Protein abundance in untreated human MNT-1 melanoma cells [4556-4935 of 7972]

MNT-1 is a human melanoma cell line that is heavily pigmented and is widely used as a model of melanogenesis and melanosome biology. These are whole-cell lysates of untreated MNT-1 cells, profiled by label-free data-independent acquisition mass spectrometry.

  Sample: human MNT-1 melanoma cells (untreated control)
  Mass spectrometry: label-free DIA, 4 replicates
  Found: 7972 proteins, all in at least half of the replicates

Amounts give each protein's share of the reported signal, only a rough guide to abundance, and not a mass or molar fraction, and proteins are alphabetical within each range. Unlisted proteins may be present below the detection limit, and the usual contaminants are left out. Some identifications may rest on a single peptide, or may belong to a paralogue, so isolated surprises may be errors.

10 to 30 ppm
  ABHD4
  ABL2
  ACADS
  ACTR8
  ADAM9
  AGPAT3
  AKAP17A
  ALG11
  ALKBH5
  ALS2
  ANK2
  ANKRD13A
  ANKRD40
  ANKZF1
  AP4E1
  AP5M1
  APOBEC3B
  APOBEC3F
  APPL2
  ARHGAP18
  ARHGAP5
  ARID4B
  ARL6
  ARMH3
  AS3MT
  ASMTL
  ATAD2
  ATG2B
  ATG5
  ATPAF2
  BACC1
  BAG4
  BAG5
  BAZ2A
  BCAS3
  BLOC1S1
  BNIP1
  BOD1L1
  BPIFB1
  BRAP
  BUB1B
  C11orf98
  C19orf25
  C2CD5
  C8orf82
  CA2
  CACUL1
  CARMIL1
  CASC3
  CASP2
  CAVIN1
  CCDC186
  CCDC90B
  CCNH
  CCNT1
  CD320
  CDC20
  CDC34
  CDC42BPB
  CDC45
  CDKL5
  CDKN1B
  CHD8
  CHKA
  CHTF18
  CLCN3
  CLEC16A
  CMC1
  CNOT11
  CNPY3
  COG2
  COQ5
  CPNE2
  CRTC1
  CSNK1G3
  CSRP1
  CST3
  CTDP1
  CUTC
  CWC27
  CXXC1
  CYLD
  CYTH3
  DCP2
  DDX31
  DDX51
  DHRSX
  DHX40
  DIP2C
  DMAC2
  DNAJB14
  DNAJB2
  DOCK9
  DPY19L1
  DSN1
  EGLN1
  EHMT1
  EHMT2
  EIF4ENIF1
  EPB41
  ERBIN
  ERCC1
  EXOC1
  FAM117B
  FAM118A
  FAM133B
  FAM20B
  FBXO30
  FLCN
  FOXK2
  FRMD4A
  GABARAP
  GARRE1
  GBP1
  GFM2
  GFPT2
  GMIP
  GMNN
  GOLIM4
  GOLM1
  GOLM2
  GORASP1
  GTF2H1
  GTF2H2C
  GULP1
  HAUS4
  HEATR5B
  HEATR6
  HELLS
  HELZ2
  HEMK2
  HERC2
  HERC5
  HIP1
  HSF1
  HYCC1
  IFT122
  IL16
  INF2
  INPP5K
  INTS10
  INTS14
  INTS4
  INTS5
  INTS7
  IQSEC1
  ITGA6
  ITM2C
  KDM1B
  KDM2A
  KIAA0930
  KIF1A
  KIFC1
  KLC3
  KLHL13
  KYAT1
  L3HYPDH
  LATS1
  LEF1
  LIMK1
  LPIN1
  LPIN2
  LRMDA
  LRP10
  LRRC20
  LRRFIP1
  MAGED1
  MAOA
  MAP2K4
  MASTL
  MAU2
  MB21D2
  MBD2
  MED10
  MED17
  MED20
  MED24
  MEF2D
  MFSD10
  MGAT1
  MICA
  MINDY2
  MITD1
  MOCOS
  MPP2
  MRPL30
  MRPL52
  MRTFA
  MTRR
  MTX3
  MUL1
  MYO3B
  NAA40
  NACA4P
  NAGPA
  NAP1L5
  NCAPH2
  NCKAP5L
  NECTIN2
  NFKB1
  NHEJ1
  NKIRAS2
  NMNAT1
  NOL8
  NPRL3
  NSD2
  NSMCE1
  NUDCD3
  NUDT22
  OGFOD3
  ORC3
  OSBPL3
  OTUD4
  PALM2AKAP2
  PARVB
  PCF11
  PCK2
  PDE4DIP
  PDK1
  PDLIM5
  PEAK1
  PEX6
  PGM2L1
  PHC3
  PHF14
  PHF8
  PHLDB3
  PIAS2
  PIGBOS1
  PIK3CB
  PLEKHM2
  PLEKHO2
  PLXNB2
  PLXNC1
  PM20D2
  PNPLA8
  PODXL2
  POLE
  POMGNT1
  POP4
  PPHLN1
  PPP1R11
  PPP1R9B
  PPP2R1B
  PPP3CA
  PPP4R3B
  PRKD2
  PRORP
  PTGR2
  PTPN12
  PUM1
  PUS7L
  QSOX1
  RAB11A
  RAB29
  RAB2B
  RABEPK
  RABGAP1L
  RABGEF1
  RAP1GAP
  RARS2
  RBM19
  RBM5
  RBPMS2
  RETREG1
  RFTN1
  RHOQ
  RMDN2
  RNASEL
  RNF170
  RNF214
  ROGDI
  RRS1
  RSRC2
  RTN4IP1
  RXRB
  SAC3D1
  SACS
  SAMD4B
  SAT2
  SCAF11
  SCAMP4
  SCYL3
  SEC14L1
  SEC14L2
  SELENOT
  SEPTIN5
  SERINC5
  SERPINF1
  SETD3
  SETD7
  SETDB1
  SGCB
  SGCD
  SGK1
  SHC1
  SIRT1
  SLBP
  SLC12A4
  SLC7A6OS
  SMARCAL1
  SNRK
  SNX11
  SNX15
  SNX7
  SOS1
  SPAG7
  SPATS2
  SPDL1
  SPTBN4
  SRGAP1
  SSH1
  STARD7
  STS
  SUPT7L
  SYF2
  TANGO2
  TANGO6
  TBC1D4
  TDRKH
  TERF2
  TES
  THG1L
  THOC7
  TJAP1
  TMED3
  TMEM106C
  TMEM126B
  TMEM135
  TMEM168
  TMEM184C
  TMEM185B
  TMEM268
  TMEM9B
  TMPPE
  TMX4
  TP53BP2
  TRAPPC13
  TRAPPC8
  TRIM24
  TRIM27
  TRIM33
  TRIM56
  TRIOBP
  TRMU
  TRPC4AP
  TSC1
  TSPAN13
  TSR3
  TUBGCP5
  UBAC1
  UBE4A
  UBL7
  UBXN6
  UNK
  USP13
  USP9Y
  UTP11
  UTP3
  VAV2
  VMA12
  VPS37A
  VPS37C
  VPS39
  VPS72
  WDR13
  WDR4
  WDR41
  WDR70
  WTAP
  WWOX
  XPO6
  YAF2
  ZEB2
  ZMYM1
  ZMYM4
  ZNF800
  ZNG1B
  ZNHIT2
  ZSWIM8